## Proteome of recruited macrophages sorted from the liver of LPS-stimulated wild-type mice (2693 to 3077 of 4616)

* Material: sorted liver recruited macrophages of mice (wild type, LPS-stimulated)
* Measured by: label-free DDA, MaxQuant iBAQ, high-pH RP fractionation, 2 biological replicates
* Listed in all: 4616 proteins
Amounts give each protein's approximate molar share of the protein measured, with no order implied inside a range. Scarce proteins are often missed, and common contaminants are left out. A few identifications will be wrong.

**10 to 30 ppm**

| Gene | Accession | Protein name |
| --- | --- | --- |
| Abcb11 | Q9QY30 | Bile salt export pump |
| Abcb6 | Q9DC29 | ATP-binding cassette sub-family B member 6 |
| Abcc1 | O35379 | Multidrug resistance-associated protein 1 |
| Abcd4 | O89016 | Lysosomal cobalamin transporter ABCD4 |
| Abhd15 | Q5F2F2 | Protein ABHD15 |
| Abhd17b | Q7M759 | Alpha/beta hydrolase domain-containing protein 17B |
| Acap2 | Q6ZQK5 | Arf-GAP with coiled-coil, ANK repeat and PH domain-containing protein 2 |
| Acp6 | Q8BP40 | Lysophosphatidic acid phosphatase type 6 |
| Acsf3 | Q3URE1 | Malonate--CoA ligase ACSF3, mitochondrial |
| Adgrg3 | Q8R0T6 | Adhesion G protein-coupled receptor G3 |
| Agfg1 | Q8K2K6 | Arf-GAP domain and FG repeat-containing protein 1 |
| Agmat | A2AS89 | Guanidino acid hydrolase, mitochondrial |
| Agpat5 | Q9D1E8 | 1-acyl-sn-glycerol-3-phosphate acyltransferase epsilon |
| Agxt | O35423 | Alanine--glyoxylate aminotransferase |
| Aldh16a1 | Q571I9 | Aldehyde dehydrogenase family 16 member A1 |
| Alg14 | Q9D081 | UDP-N-acetylglucosamine transferase subunit ALG14 |
| Alg9 | Q8VDI9 | Alpha-1,2-mannosyltransferase ALG9 |
| Amfr | Q9R049 | E3 ubiquitin-protein ligase AMFR |
| Appl1 | Q8K3H0 | DCC-interacting protein 13-alpha |
| Arfgef2 | A2A5R2 | Brefeldin A-inhibited guanine nucleotide-exchange protein 2 |
| Arfip1 | G5E8V9 | Arfaptin-1 |
| Arfrp1 | Q8BXL7 | ADP-ribosylation factor-related protein 1 |
| Arhgap30 | Q640N3 | Rho GTPase-activating protein 30 |
| Armc1 | Q9D7A8 | Armadillo repeat-containing protein 1 |
| Arrb2 | Q91YI4 | Beta-arrestin-2 |
| Atad2 | Q8CDM1 | ATPase family AAA domain-containing protein 2 |
| Atp2a3 | Q64518 | Sarcoplasmic/endoplasmic reticulum calcium ATPase 3 |
| Atp6v0a2 | P15920 | V-type proton ATPase 116 kDa subunit a 2 |
| Atp7a | Q64430 | Copper-transporting ATPase 1 |
| B3glct | Q8BHT6 | Beta-1,3-glucosyltransferase |
| Bacc1 | Q9DCT6 | BPTF-associated chromatin complex component 1 |
| Bag6 | Q9Z1R2 | Large proline-rich protein BAG6 |
| Bclaf1 | Q8K019 | Bcl-2-associated transcription factor 1 |
| Bcs1l | Q9CZP5 | Mitochondrial chaperone BCS1 |
| Bola1 | Q9D8S9 | BolA-like protein 1 |
| Borcs5 | Q9D920 | BLOC-1-related complex subunit 5 |
| Bpnt1 | Q9Z0S1 | 3'(2'),5'-bisphosphate nucleotidase 1 |
| Brcc3 | P46737 | Lys-63-specific deubiquitinase BRCC36 |
| C1galt1 | Q9JJ06 | Glycoprotein-N-acetylgalactosamine 3-beta-galactosyltransferase 1 |
| C5ar1 | P30993 | C5a anaphylatoxin chemotactic receptor 1 |
| Ca3 | P16015 | Carbonic anhydrase 3 |
| Cab39 | Q06138 | Calcium-binding protein 39 |
| Cbr4 | Q91VT4 | 3-oxoacyl-[acyl-carrier-protein] reductase |
| Ccdc88b | Q4QRL3 | Coiled-coil domain-containing protein 88B |
| Ccny | Q8BGU5 | Cyclin-Y |
| Cd2ap | Q9JLQ0 | CD2-associated protein |
| Cd300a | Q6SJQ0 | CMRF35-like molecule 8 |
| Cdc42ep1 | Q91W92 | Cdc42 effector protein 1 |
| Cdk5 | P49615 | Cyclin-dependent kinase 5 |
| Cemip2 | Q5FWI3 | Cell surface hyaluronidase |
| Cep135 | Q6P5D4 | Centrosomal protein of 135 kDa |
| Cers6 | Q8C172 | Ceramide synthase 6 |
| Cetn2 | Q9R1K9 | Centrin-2 |
| Cggbp1 | Q8BHG9 | CGG triplet repeat-binding protein 1 |
| Cherp | Q8CGZ0 | Calcium homeostasis endoplasmic reticulum protein |
| Cib1 | Q9Z0F4 | Calcium and integrin-binding protein 1 |
| Clcn3 | P51791 | H(+)/Cl(-) exchange transporter 3 |
| Clec11a | O88200 | C-type lectin domain family 11 member A |
| Clec4a | Q9QZ15 | C-type lectin domain family 4 member A |
| Clpx | Q9JHS4 | ATP-dependent clpX-like chaperone, mitochondrial |
| Col1a2 | Q01149 | Collagen alpha-2(I) chain |
| Col2a1 | P28481 | Collagen alpha-1(II) chain |
| Col4a1 | P02463 | Collagen alpha-1(IV) chain |
| Col4a2 | P08122 | Collagen alpha-2(IV) chain |
| Cops5 | O35864 | COP9 signalosome complex subunit 5 |
| Cops7a | Q9CZ04 | COP9 signalosome complex subunit 7a |
| Cops8 | Q8VBV7 | COP9 signalosome complex subunit 8 |
| Coro7 | Q9D2V7 | Coronin-7 |
| Cox15 | Q8BJ03 | Heme A synthase COX15 |
| Cp | Q61147 | Ceruloplasmin |
| Cpq | Q9WVJ3 | Carboxypeptidase Q |
| Crnkl1 | P63154 | Crooked neck-like protein 1 |
| Csnk1g3 | Q8C4X2 | Casein kinase I isoform gamma-3 |
| Cst3 | P21460 | Cystatin-C |
| Cstf2/Cstf2t | Q8BIQ5 | Cleavage stimulation factor subunit 2 |
| Ctsk | P55097 | Cathepsin K |
| Cttnbp2nl | Q99LJ0 | CTTNBP2 N-terminal-like protein |
| Cutc | Q9D8X1 | Copper homeostasis protein cutC homolog |
| Cyb5d2 | Q5SSH8 | Neuferricin |
| Cyp2a4 | P15392 | Cytochrome P450 2A4 |
| Cyth4 | Q80YW0 | Cytohesin-4 |
| Dapk1 | Q80YE7 | Death-associated protein kinase 1 |
| Daxx | O35613 | Death domain-associated protein 6 |
| Dcps | Q9DAR7 | m7GpppX diphosphatase |
| Def6 | Q8C2K1 | Differentially expressed in FDCP 6 |
| Dennd10 | Q9D8N2 | DENN domain-containing protein 10 |
| Des | P31001 | Desmin |
| Dnajc1 | Q61712 | DnaJ homolog subfamily C member 1 |
| Dnajc7 | Q9QYI3 | DnaJ homolog subfamily C member 7 |
| Dock11 | A2AF47 | Dedicator of cytokinesis protein 11 |
| Dpysl3 | Q62188 | Dihydropyrimidinase-related protein 3 |
| Drap1 | Q9D6N5 | Dr1-associated corepressor |
| Dtx3l | Q3UIR3 | E3 ubiquitin-protein ligase DTX3L |
| Echdc1 | Q9D9V3 | Ethylmalonyl-CoA decarboxylase |
| Ecpas | Q6PDI5 | Proteasome adapter and scaffold protein ECM29 |
| Eef1e1 | Q9D1M4 | Eukaryotic translation elongation factor 1 epsilon-1 |
| Eif3j1/Eif3j2 | Q3UGC7 | Eukaryotic translation initiation factor 3 subunit J-A |
| Eif4b | Q8BGD9 | Eukaryotic translation initiation factor 4B |
| Eif4g1 | Q6NZJ6 | Eukaryotic translation initiation factor 4 gamma 1 |
| Elovl2 | Q9JLJ4 | Very long chain fatty acid elongase 2 |
| Engase | Q8BX80 | Cytosolic endo-beta-N-acetylglucosaminidase |
| Entpd5 | Q9WUZ9 | Ectonucleoside triphosphate diphosphohydrolase 5 |
| Epb41 | P48193 | Protein 4.1 |
| Epn1 | Q80VP1 | Epsin-1 |
| Eprs1 | Q8CGC7 | Bifunctional glutamate/proline--tRNA ligase |
| Erlin1 | Q91X78 | Erlin-1 |
| Ero1b | Q8R2E9 | ERO1-like protein beta |
| Exoc2 | Q9D4H1 | Exocyst complex component 2 |
| Exoc3 | Q6KAR6 | Exocyst complex component 3 |
| Exosc4 | Q921I9 | Exosome complex component RRP41 |
| F8a1 | Q00558 | 40-kDa huntingtin-associated protein |
| Fads2 | Q9Z0R9 | Acyl-CoA 6-desaturase |
| Fam20b | Q8VCS3 | Glycosaminoglycan xylosylkinase |
| Fam98b | Q80VD1 | Protein FAM98B |
| Fasn | P19096 | Fatty acid synthase |
| Fbxo6 | Q9QZN4 | F-box only protein 6 |
| Fcn1 | O70165 | Ficolin-1 |
| Fdps | Q920E5 | Farnesyl pyrophosphate synthase |
| Fhl1 | P97447 | Four and a half LIM domains protein 1 |
| Fkbp15 | Q6P9Q6 | FK506-binding protein 15 |
| Fxr1 | Q61584 | RNA-binding protein FXR1 |
| Fyn | P39688 | Tyrosine-protein kinase Fyn |
| Gaa | P70699 | Lysosomal alpha-glucosidase |
| Galnt6 | Q8C7U7 | Polypeptide N-acetylgalactosaminyltransferase 6 |
| Galnt7 | Q80VA0 | N-acetylgalactosaminyltransferase 7 |
| Gapvd1 | Q6PAR5 | GTPase-activating protein and VPS9 domain-containing protein 1 |
| Gart | Q64737 | Trifunctional purine biosynthetic protein adenosine-3 |
| Gatad2b | Q8VHR5 | Transcriptional repressor p66-beta |
| Gcat | O88986 | 2-amino-3-ketobutyrate coenzyme A ligase, mitochondrial |
| Gcn1 | E9PVA8 | Stalled ribosome sensor GCN1 |
| Gemin2 | Q9CQQ4 | Gem-associated protein 2 |
| Get1 | Q8K0D7 | Guided entry of tail-anchored proteins factor 1 |
| Gfm2 | Q8R2Q4 | Ribosome-releasing factor 2, mitochondrial |
| Gfpt1 | P47856 | Glutamine--fructose-6-phosphate aminotransferase [isomerizing] 1 |
| Gk | Q64516 | Glycerol kinase |
| Glrx3 | Q9CQM9 | Glutaredoxin-3 |
| Gmds | Q8K0C9 | GDP-mannose 4,6 dehydratase |
| Gmip | Q6PGG2 | GEM-interacting protein |
| Gnpat | P98192 | Dihydroxyacetone phosphate acyltransferase |
| Gnptg | Q6S5C2 | N-acetylglucosamine-1-phosphotransferase subunit gamma |
| Got1 | P05201 | Aspartate aminotransferase, cytoplasmic |
| Gpr155 | A2AWR3 | Lysosomal cholesterol signaling protein |
| Grk6 | O70293 | G protein-coupled receptor kinase 6 |
| Gsk3b | Q9WV60 | Glycogen synthase kinase-3 beta |
| Gspt1/Gspt2 | Q8R050 | Eukaryotic peptide chain release factor GTP-binding subunit ERF3A |
| H2-T23 | P06339 | H-2 class I histocompatibility antigen, D-37 alpha chain |
| Hcar2 | Q9EP66 | Hydroxycarboxylic acid receptor 2 |
| Hk1 | P17710 | Hexokinase-1 |
| Hpx | Q91X72 | Hemopexin |
| Hsph1 | Q61699 | Heat shock protein 105 kDa |
| Iars1 | Q8BU30 | Isoleucine--tRNA ligase, cytoplasmic |
| Icam2 | P35330 | Intercellular adhesion molecule 2 |
| Ikbkg | O88522 | NF-kappa-B essential modulator |
| Irf2 | P23906 | Interferon regulatory factor 2 |
| Isoc2b | Q9DCC7 | Isochorismatase domain-containing protein 2B |
| Itga2b | Q9QUM0 | Integrin alpha-IIb |
| Itga4 | Q00651 | Integrin alpha-4 |
| Itga9 | B8JK39 | Integrin alpha-9 |
| Iyd | Q9DCX8 | Iodotyrosine deiodinase 1 |
| Kcna3 | P16390 | Potassium voltage-gated channel subfamily A member 3 |
| Klrb1b/Klrb1a/Klrb1c | Q99JB4 | Killer cell lectin-like receptor subfamily B member 1B allele B |
| Kpna1/Kpna6 | Q60960 | Importin subunit alpha-5 |
| Lamb1 | P02469 | Laminin subunit beta-1 |
| Leo1 | Q5XJE5 | RNA polymerase-associated protein LEO1 |
| Lman2l | P59481 | VIP36-like protein |
| Lpin1 | Q91ZP3 | Phosphatidate phosphatase LPIN1 |
| Lpl | P11152 | Lipoprotein lipase |
| Lrrc47 | Q505F5 | Leucine-rich repeat-containing protein 47 |
| Lrrc8a | Q80WG5 | Volume-regulated anion channel subunit LRRC8A |
| Lrrc8c | Q8R502 | Volume-regulated anion channel subunit LRRC8C |
| Lsm12 | Q9D0R8 | Protein LSM12 |
| Ly96 | Q9JHF9 | Lymphocyte antigen 96 |
| Lzic | Q8K3C3 | Protein LZIC |
| Macroh2a2 | Q8CCK0 | Core histone macro-H2A.2 |
| Man2a2 | Q8BRK9 | Alpha-mannosidase 2x |
| Map1s | Q8C052 | Microtubule-associated protein 1S |
| Mapre2 | Q8R001 | Microtubule-associated protein RP/EB family member 2 |
| Mars1 | Q68FL6 | Methionine--tRNA ligase, cytoplasmic |
| Mbd2 | Q9Z2E1 | Methyl-CpG-binding domain protein 2 |
| Mcee | Q9D1I5 | Methylmalonyl-CoA epimerase, mitochondrial |
| Mcm4 | P49717 | DNA replication licensing factor MCM4 |
| Mcm5 | P49718 | DNA replication licensing factor MCM5 |
| Mcur1 | Q9CXD6 | Mitochondrial calcium uniporter regulator 1 |
| Med28 | Q920D3 | Mediator of RNA polymerase II transcription subunit 28 |
| Metap1 | Q8BP48 | Methionine aminopeptidase 1 |
| Mfn1 | Q811U4 | Mitofusin-1 |
| Mfn2 | Q80U63 | Mitofusin-2 |
| Minpp1 | Q9Z2L6 | Multiple inositol polyphosphate phosphatase 1 |
| Mndal | D0QMC3 | Myeloid cell nuclear differentiation antigen-like protein |
| Mon1a | Q6PDG8 | Vacuolar fusion protein MON1 homolog A |
| Mri1 | Q9CQT1 | Methylthioribose-1-phosphate isomerase |
| Mroh1 | E0CZ22 | Maestro heat-like repeat-containing protein family member 1 |
| Mrpl10 | Q3TBW2 | Large ribosomal subunit protein uL10m |
| Mrpl2 | Q9D773 | Large ribosomal subunit protein uL2m |
| Mrpl40 | Q9Z2Q5 | Large ribosomal subunit protein mL40 |
| Mrpl45 | Q9D0Q7 | Large ribosomal subunit protein mL45 |
| Mrps31 | Q61733 | Small ribosomal subunit protein mS31 |
| Mt2 | P02798 | Metallothionein-2 |
| Mtif2 | Q91YJ5 | Translation initiation factor IF-2, mitochondrial |
| Mtpap | Q9D0D3 | Poly(A) RNA polymerase, mitochondrial |
| Mtss1 | Q8R1S4 | Protein MTSS 1 |
| Mug1 | P28665 | Murinoglobulin-1 |
| Myo5a | Q99104 | Unconventional myosin-Va |
| Naa50 | Q6PGB6 | N-alpha-acetyltransferase 50 |
| Nat2 | P50295 | Arylamine N-acetyltransferase 2 |
| Nat8f2 | Q8CHQ9 | N-acetyltransferase family 8 member 2 |
| Nck1 | Q99M51 | SH2/SH3 adapter protein Nck1 |
| Ndrg2 | Q9QYG0 | Protein NDRG2 |
| Nek7 | Q9ES74 | Serine/threonine-protein kinase Nek7 |
| Nfix | P70257 | Nuclear factor 1 X-type |
| Nfkb2 | Q9WTK5 | Nuclear factor NF-kappa-B p100 subunit |
| Nit2 | Q9JHW2 | Omega-amidase NIT2 |
| Nkiras2 | Q9CR56 | NF-kappa-B inhibitor-interacting Ras-like protein 2 |
| Nol9 | Q3TZX8 | Polynucleotide 5'-hydroxyl-kinase NOL9 |
| Nop16 | Q9CPT5 | Nucleolar protein 16 |
| NP_001004721.1 | NP_001004721.1 | phosphatidylinositol glycan anchor biosynthesis class U protein precursor |
| NP_001074450.1 | NP_001074450.1 | probable ATP-dependent RNA helicase DDX23 |
| NP_001074847.1 | NP_001074847.1 | kinase D-interacting substrate of 220 kDa |
| NP_001075156.1 | NP_001075156.1 | uncharacterized protein LOC381484 precursor |
| NP_001095894.1 | NP_001095894.1 | syntaxin-16 isoform c |
| NP_001108151.1 | NP_001108151.1 | interferon-inducible GTPase family member |
| NP_001139495.1 | NP_001139495.1 | uncharacterized protein LOC73833 |
| NP_032511.3 | NP_032511.3 | laminin subunit gamma-2 precursor |
| NP_033115.1 | NP_033115.1 | DNA-directed RNA polymerase II subunit RPB1 |
| NP_033177.3 | NP_033177.3 | P-selectin glycoprotein ligand 1 precursor |
| NP_033227.2 | NP_033227.2 | neutral amino acid transporter B(0) |
| NP_033384.2 | NP_033384.2 | delta isoform of regulatory subunit B56, protein phosphatase 2A |
| NP_034902.1 | NP_034902.1 | myc-associated zinc finger protein |
| NP_035423.2 | NP_035423.2 | DNA-directed RNA polymerase II subunit RPB11 |
| NP_035823.3 | NP_035823.3 | vascular cell adhesion protein 1 precursor |
| NP_038679.3 | NP_038679.3 | splicing factor 3A subunit 2 |
| NP_056557.2 | NP_056557.2 | unconventional myosin-IXb isoform 3 |
| NP_057895.2 | NP_057895.2 | vascular endothelial zinc finger 1 |
| NP_061352.2 | NP_061352.2 | inositol monophosphatase 1 |
| NP_081703.1 | NP_081703.1 | TATA-binding protein-associated factor 2N |
| NP_083907.3 | NP_083907.3 | alpha/beta hydrolase domain-containing protein 14B |
| NP_084531.2 | NP_084531.2 | DNA dC-_dU-editing enzyme APOBEC-3 isoform 2 |
| NP_444394.1 | NP_444394.1 | 39S ribosomal protein L43, mitochondrial |
| NP_789810.2 | NP_789810.2 | oxysterol-binding protein-related protein 11 |
| NP_852086.3 | NP_852086.3 | probable E3 ubiquitin-protein ligase C12orf51 homolog |
| Nr3c1 | P06537 | Glucocorticoid receptor |
| Nrdc | Q8BHG1 | Nardilysin |
| Nrf1 | Q9WU00 | Nuclear respiratory factor 1 |
| Nrp1 | P97333 | Neuropilin-1 |
| Nudc | O35685 | Nuclear migration protein nudC |
| Nudt5 | Q9JKX6 | ADP-sugar pyrophosphatase |
| Nudt8 | Q9CR24 | Mitochondrial coenzyme A diphosphatase NUDT8 |
| Nup155 | Q99P88 | Nuclear pore complex protein Nup155 |
| Nup37 | Q9CWU9 | Nucleoporin Nup37 |
| Osbpl9 | A2A8Z1 | Oxysterol-binding protein-related protein 9 |
| Oxa1l | Q8BGA9 | Mitochondrial inner membrane protein OXA1L |
| Paics | Q9DCL9 | Bifunctional phosphoribosylaminoimidazole carboxylase/phosphoribosylaminoimidazole succinocarboxamide synthetase |
| Parp2 | O88554 | Poly [ADP-ribose] polymerase 2 |
| Pdk2 | Q9JK42 | [Pyruvate dehydrogenase (acetyl-transferring)] kinase isozyme 2, mitochondrial |
| Pdpr | Q7TSQ8 | Pyruvate dehydrogenase phosphatase regulatory subunit, mitochondrial |
| Pepd | Q11136 | Xaa-Pro dipeptidase |
| Pes1 | Q9EQ61 | Pescadillo homolog |
| Pex5 | O09012 | Peroxisomal targeting signal 1 receptor |
| Plcb2 | A3KGF7 | 1-phosphatidylinositol 4,5-bisphosphate phosphodiesterase beta-2 |
| Plcg2 | Q8CIH5 | 1-phosphatidylinositol 4,5-bisphosphate phosphodiesterase gamma-2 |
| Plvap | Q91VC4 | Plasmalemma vesicle-associated protein |
| Pm20d1 | Q8C165 | N-fatty-acyl-amino acid synthase/hydrolase PM20D1 |
| Pofut2 | Q8VHI3 | GDP-fucose protein O-fucosyltransferase 2 |
| Ppid | Q9CR16 | Peptidyl-prolyl cis-trans isomerase D |
| Ppif | Q99KR7 | Peptidyl-prolyl cis-trans isomerase F, mitochondrial |
| Ppih | Q9D868 | Peptidyl-prolyl cis-trans isomerase H |
| Ppp1cc | P63087 | Serine/threonine-protein phosphatase PP1-gamma catalytic subunit |
| Ppp2r5a | Q6PD03 | Serine/threonine-protein phosphatase 2A 56 kDa regulatory subunit alpha isoform |
| Ppp6c | Q9CQR6 | Serine/threonine-protein phosphatase 6 catalytic subunit |
| Ppp6r1 | Q7TSI3 | Serine/threonine-protein phosphatase 6 regulatory subunit 1 |
| Pptc7 | Q6NVE9 | Protein phosphatase PTC7 homolog |
| Prcp | Q7TMR0 | Lysosomal Pro-X carboxypeptidase |
| Prkab1 | Q9R078 | 5'-AMP-activated protein kinase subunit beta-1 |
| Prkch | P23298 | Protein kinase C eta type |
| Prmt1 | Q9JIF0 | Protein arginine N-methyltransferase 1 |
| Prodh | Q9WU79 | Proline dehydrogenase 1, mitochondrial |
| Prpf38b | Q80SY5 | Pre-mRNA-splicing factor 38B |
| Ptdss1 | Q99LH2 | Phosphatidylserine synthase 1 |
| Ptk2b | Q9QVP9 | Protein-tyrosine kinase 2-beta |
| Rab2b | P59279 | Ras-related protein Rab-2B |
| Rab3gap1 | Q80UJ7 | Rab3 GTPase-activating protein catalytic subunit |
| Rae1 | Q8C570 | mRNA export factor |
| Rbm22 | Q8BHS3 | Pre-mRNA-splicing factor RBM22 |
| Rhoq | Q8R527 | Rho-related GTP-binding protein RhoQ |
| Ric8a | Q3TIR3 | Chaperone Ric-8A |
| Ripk3 | Q9QZL0 | Receptor-interacting serine/threonine-protein kinase 3 |
| Rmdn2 | Q8BSE0 | Regulator of microtubule dynamics protein 2 |
| Rnf170 | Q8CBG9 | E3 ubiquitin-protein ligase RNF170 |
| Rnf5 | O35445 | E3 ubiquitin-protein ligase RNF5 |
| Rpa2 | Q62193 | Replication protein A 32 kDa subunit |
| Rufy4 | Q3TYX8 | RUN and FYVE domain-containing protein 4 |
| Sars2 | Q9JJL8 | Serine--tRNA ligase, mitochondrial |
| Scarb1 | Q61009 | Scavenger receptor class B member 1 |
| Scfd2 | Q8BTY8 | Sec1 family domain-containing protein 2 |
| Scyl1 | Q9EQC5 | N-terminal kinase-like protein |
| Scyl2 | Q8CFE4 | SCY1-like protein 2 |
| Sec22a | Q8BH47 | Vesicle-trafficking protein SEC22a |
| Selenon | D3Z2R5 | Selenoprotein N |
| Senp7 | Q8BUH8 | Sentrin-specific protease 7 |
| Septin10 | Q8C650 | Septin-10 |
| Sh3kbp1 | Q8R550 | SH3 domain-containing kinase-binding protein 1 |
| Sidt2 | Q8CIF6 | SID1 transmembrane family member 2 |
| Slc25a45 | Q8CFJ7 | Solute carrier family 25 member 45 |
| Slc33a1 | Q99J27 | Acetyl-coenzyme A transporter 1 |
| Slc38a2 | Q8CFE6 | Sodium-coupled neutral amino acid symporter 2 |
| Slc43a2 | Q8CGA3 | Large neutral amino acids transporter small subunit 4 |
| Slc44a1 | Q6X893 | Choline transporter-like protein 1 |
| Slc49a3 | Q8CE47 | Solute carrier family 49 member A3 |
| Slc6a14 | Q9JMA9 | Sodium- and chloride-dependent neutral and basic amino acid transporter B(0+) |
| Slc7a5 | Q9Z127 | Large neutral amino acids transporter small subunit 1 |
| Slmap | Q3URD3 | Sarcolemmal membrane-associated protein |
| Smap2 | Q7TN29 | Stromal membrane-associated protein 2 |
| Snf8 | Q9CZ28 | Vacuolar-sorting protein SNF8 |
| Snx17 | Q8BVL3 | Sorting nexin-17 |
| Spag9 | Q58A65 | C-Jun-amino-terminal kinase-interacting protein 4 |
| Srgap2 | Q91Z67 | SLIT-ROBO Rho GTPase-activating protein 2 |
| Srm | Q64674 | Spermidine synthase |
| Srrt | Q99MR6 | Serrate RNA effector molecule homolog |
| St3gal5 | O88829 | Lactosylceramide alpha-2,3-sialyltransferase |
| Stk11ip | Q3TAA7 | Serine/threonine-protein kinase 11-interacting protein |
| Stk38 | Q91VJ4 | Serine/threonine-protein kinase 38 |
| Stx16 | Q8BVI5 | Syntaxin-16 |
| Supt6h | Q62383 | Transcription elongation factor SPT6 |
| Supv3l1 | Q80YD1 | ATP-dependent RNA helicase SUPV3L1, mitochondrial |
| Svil | Q8K4L3 | Supervillin |
| Syf2 | Q9D198 | Pre-mRNA-splicing factor SYF2 |
| Syne3 | Q4FZC9 | Nesprin-3 |
| Taco1 | Q8K0Z7 | Translational activator of cytochrome c oxidase 1 |
| Tbc1d15 | Q9CXF4 | TBC1 domain family member 15 |
| Tgfbi | P82198 | Transforming growth factor-beta-induced protein ig-h3 |
| Thoc7 | Q7TMY4 | THO complex subunit 7 homolog |
| Thyn1 | Q91YJ3 | Thymocyte nuclear protein 1 |
| Timm21 | Q8CCM6 | Mitochondrial import inner membrane translocase subunit Tim21 |
| Tlr3 | Q99MB1 | Toll-like receptor 3 |
| Tlr8 | P58682 | Toll-like receptor 8 |
| Tmem106b | Q80X71 | Transmembrane protein 106B |
| Tmem209 | Q8BRG8 | Transmembrane protein 209 |
| Tmem259 | Q8CIV2 | Membralin |
| Tmem260 | Q8BMD6 | Protein O-mannosyl-transferase TMEM260 |
| Tmem38b | Q9DAV9 | Trimeric intracellular cation channel type B |
| Tnip2 | Q99JG7 | TNFAIP3-interacting protein 2 |
| Tomm40l | Q9CZR3 | Mitochondrial import receptor subunit TOM40B |
| Trappc1 | Q5NCF2 | Trafficking protein particle complex subunit 1 |
| Trappc11 | B2RXC1 | Trafficking protein particle complex subunit 11 |
| Trappc12 | Q8K2L8 | Trafficking protein particle complex subunit 12 |
| Trappc2 | Q9CQP2 | Trafficking protein particle complex subunit 2 |
| Trmt2a | Q8BNV1 | tRNA (uracil-5-)-methyltransferase homolog A |
| Tsn | Q62348 | Translin |
| Ttyh2 | Q3TH73 | Protein tweety homolog 2 |
| Tubb2b/Tubb2a | Q9CWF2 | Tubulin beta-2B chain |
| Tysnd1 | Q9DBA6 | Peroxisomal leader peptide-processing protease |
| U2af1l4 | Q8BGJ9 | Splicing factor U2AF 26 kDa subunit |
| Uba2 | Q9Z1F9 | SUMO-activating enzyme subunit 2 |
| Ubqln2 | Q9QZM0 | Ubiquilin-2 |
| Uchl3/Uchl4 | Q9JKB1 | Ubiquitin carboxyl-terminal hydrolase isozyme L3 |
| Ufl1 | Q8CCJ3 | E3 UFM1-protein ligase 1 |
| Usp19 | Q3UJD6 | Ubiquitin carboxyl-terminal hydrolase 19 |
| Usp39 | Q3TIX9 | Ubiquitin carboxyl-terminal hydrolase 39 |
| Utp15 | Q8C7V3 | U3 small nucleolar RNA-associated protein 15 homolog |
| Vars1 | Q9Z1Q9 | Valine--tRNA ligase |
| Vbp1 | P61759 | Prefoldin subunit 3 |
| Vps11 | Q91W86 | Vacuolar protein sorting-associated protein 11 homolog |
| Vps13c | Q8BX70 | Intermembrane lipid transfer protein VPS13C |
| Vps25 | Q9CQ80 | Vacuolar protein-sorting-associated protein 25 |
| Vps33b | P59016 | Vacuolar protein sorting-associated protein 33B |
| Vps35l | Q8BWQ6 | VPS35 endosomal protein-sorting factor-like |
| Vps37c | Q8R105 | Vacuolar protein sorting-associated protein 37C |
| Vps39 | Q8R5L3 | Vam6/Vps39-like protein |
| Vrk2 | Q8BN21 | Serine/threonine-protein kinase VRK2 |
| Vtn | P29788 | Vitronectin |
| Wars1 | P32921 | Tryptophan--tRNA ligase, cytoplasmic |
| Washc2 | Q6PGL7 | WASH complex subunit 2 |
| Washc4 | Q3UMB9 | WASH complex subunit 4 |
| Wdr18 | Q4VBE8 | WD repeat-containing protein 18 |
| Wdr37 | Q8CBE3 | WD repeat-containing protein 37 |
| Wdr43 | Q6ZQL4 | WD repeat-containing protein 43 |
| Wdr5 | P61965 | WD repeat-containing protein 5 |
| Wdr7 | Q920I9 | WD repeat-containing protein 7 |
| Wwox | Q91WL8 | WW domain-containing oxidoreductase |
| Xdh | Q00519 | Xanthine dehydrogenase/oxidase |
| Xpo1 | Q6P5F9 | Exportin-1 |
| Ythdc1 | E9Q5K9 | YTH domain-containing protein 1 |
| Zc3hav1 | Q3UPF5 | Zinc finger CCCH-type antiviral protein 1 |
| Zfx | P17012 | Zinc finger X-chromosomal protein |
| Znf512 | Q69Z99 | Zinc finger protein 512 |